Syb, Synaptobrevin, Drosophila melanogaster

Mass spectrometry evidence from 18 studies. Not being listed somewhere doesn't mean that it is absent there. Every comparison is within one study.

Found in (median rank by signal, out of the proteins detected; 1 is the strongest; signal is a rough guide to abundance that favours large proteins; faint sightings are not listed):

- prepupa — no. 710 of 6900 (1 study)
- S2R+ cells — no. 740 of 4200 (1 study)
- male accessory gland — no. 450 of 1500 (1 study)
- larva — no. 1100 of 5100 (2 studies, 810 to 1400)
- head — no. 1100 of 4600 (4 studies, 520 to 3100)
- flight muscle — no. 790 of 2200 (1 study)
- midgut — no. 910 of 2400 (1 study)
- testis — no. 1500 of 5700 (1 study)
- whole body — no. 1600 of 4900 (2 studies, 1000 to 2200)

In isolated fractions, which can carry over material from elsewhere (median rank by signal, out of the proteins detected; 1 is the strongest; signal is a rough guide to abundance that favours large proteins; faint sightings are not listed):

- L2-4 cells, membranes — no. 260 of 3900 (1 study)
- S2 cells, lipid droplets — no. 350 of 4100 (1 study)
- L2-4 cells, final pellet — no. 350 of 3300 (1 study)
- L2-4 cells, soluble nuclear extract — no. 500 of 3800 (1 study)
- Kc167 cells, nucleus — no. 490 of 3600 (1 study)
- L2-4 cells, cytoplasm — no. 590 of 3300 (1 study)
- L2-4 cells, chromatin — no. 810 of 3400 (1 study)

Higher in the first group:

- indirect flight muscles of adult Drosophila melanogaster | salm knockdown vs wild type | 1.7× (n=2)

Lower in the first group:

- dissected guts of adult male Drosophila melanogaster | P. entomophila infection (6 h) vs uninfected | 1.7× (n=5)
- dissected guts of adult male Drosophila melanogaster | P. entomophila infection (16 h) vs uninfected | 2.4× (n=5)
- dissected guts of adult female Drosophila melanogaster | P. entomophila infection (16 h) vs uninfected | 3.3× (n=5)
- Drosophila S2R+ cells | Fl(2)d knockdown vs lacZ control knockdown | 1.6× (n=4)

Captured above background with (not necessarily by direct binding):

- streptavidin pull-downs of biotinylated proteins from flies with pan-neuronal expression of TurboID-Rab2 | active TurboID-Rab2 Q65L vs inactive TurboID-Rab2 S20N | 12× (n=4)